Gallus gallus ORC5 Origin recognition complex subunit 5

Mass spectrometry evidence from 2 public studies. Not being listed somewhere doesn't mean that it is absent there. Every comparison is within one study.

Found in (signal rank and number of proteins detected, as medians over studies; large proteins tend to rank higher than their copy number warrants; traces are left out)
  DT40 cells	no. 2000 of 4100 (1 study)

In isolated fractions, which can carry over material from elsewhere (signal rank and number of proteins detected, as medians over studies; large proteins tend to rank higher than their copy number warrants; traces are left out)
  DT40 cells, chromatin	no. 1700 of 5700 (1 study)

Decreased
  day 6 vs day 1 of chondrogenic culture, in chondrogenic micromass cultures from chicken embryonic limb bud chondroprogenitor cells: 1.8× (n=3)